== Oryza sativa Os04g0542900 protein (Os04g0542900) ==

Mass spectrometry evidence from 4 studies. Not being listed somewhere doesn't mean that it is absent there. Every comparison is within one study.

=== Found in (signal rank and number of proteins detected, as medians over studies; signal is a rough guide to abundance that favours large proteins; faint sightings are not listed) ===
* shoot — #1100 of 4300 (1 study)
* shoot (Oryza sativa with Rhizoctonia solani) — #1200 of 4300 (1 study)
* leaf — #2500 of 7500 (3 studies, 2200 to 3100)